## YMR074C – Uncharacterized protein YMR074C in Saccharomyces cerevisiae [Q04773]

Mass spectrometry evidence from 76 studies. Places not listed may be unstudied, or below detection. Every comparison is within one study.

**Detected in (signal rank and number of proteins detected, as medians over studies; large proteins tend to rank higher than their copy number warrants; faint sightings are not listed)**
- colonies [#750 of 2500 (1 study)]
- cultured cells [#1100 of 3200 (68 studies, middle half 850 to 1600)]

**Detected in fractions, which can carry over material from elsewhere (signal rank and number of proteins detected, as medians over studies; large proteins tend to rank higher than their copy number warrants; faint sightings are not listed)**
- cultured cells, soluble fraction [#520 of 2700 (1 study)]
- cultured cells, cytosol [#700 of 2600 (1 study)]

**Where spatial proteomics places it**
- cytosol [yeast cells]

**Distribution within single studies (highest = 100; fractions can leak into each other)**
- fractions of cultured cells: 30 kDa filter retentate 100, 50 kDa filter retentate 66, 100 kDa filter retentate 43
- fractions of cultured cells: cytosol 100, 24,000 g pellet 27, 6,000 g pellet 27, 12,000 g pellet 26, down to 1,000 g pellet 22

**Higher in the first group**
- NatB catalytic subunit (naa20) knockout vs wild type, both in synthetic complete medium at 30 °C [BY4741 yeast cells]: 2.5-fold (n=4)
- 42 °C for 60 min vs 25 °C, Hsf1-depleted Msn2/4-deleted cells [Saccharomyces cerevisiae cells]: 1.8-fold (n=3)
- UPF3 deletion vs wild type [Saccharomyces cerevisiae cells]: 1.6-fold (n=4)
- rrp6 deletion vs wild type, both naive [Saccharomyces cerevisiae BY4741 rrp6 deletion cells vs Saccharomyces cerevisiae BY4741 wild-type cells]: 1.6-fold (n=4)
- desiccated and rehydrated soluble fraction vs total lysate [clarified lysate of Saccharomyces cerevisiae BY4742 cells from log-phase culture]: 1.7-fold (n=3)
- prior heat shock vs no heat shock, 1 h glucose starvation [haploid Saccharomyces cerevisiae cells grown in SCD medium]: 2.1-fold (n=4)
- 37 °C vs 23 °C in wild type [mitochondria isolated from Saccharomyces cerevisiae YPH499 cells]: 2.4-fold (n=4)

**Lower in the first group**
- ups1Δ vs wild type [Saccharomyces cerevisiae cells grown in synthetic complete glucose medium]: 1.5-fold (n=4)

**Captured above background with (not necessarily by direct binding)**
- Lsm7-TAP pull-down vs total extract [TAP-tag purifications from Saccharomyces cerevisiae cells vs total protein extract of Saccharomyces cerevisiae cells]: 72-fold (n=3)
- Pab1-TAP pull-down vs total extract [TAP-tag purifications from Saccharomyces cerevisiae cells vs total protein extract of Saccharomyces cerevisiae cells]: 31-fold (n=3)
- Pat1-TAP pull-down vs total extract [TAP-tag purifications from Saccharomyces cerevisiae cells vs total protein extract of Saccharomyces cerevisiae cells]: 97-fold (n=3)

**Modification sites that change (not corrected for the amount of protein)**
- S121 phosphorylation (Q04773): 8 days of starvation vs exponential growth, both untreated [Saccharomyces cerevisiae cells grown in SD medium]: quantified only in day 8 untreated (n=3)
- S126 phosphorylation (Q04773): nitrogen starvation vs exponential growth, wild type [Saccharomyces cerevisiae wild-type cells grown in synthetic dextrose complete medium]: 1.6-fold higher (n=6)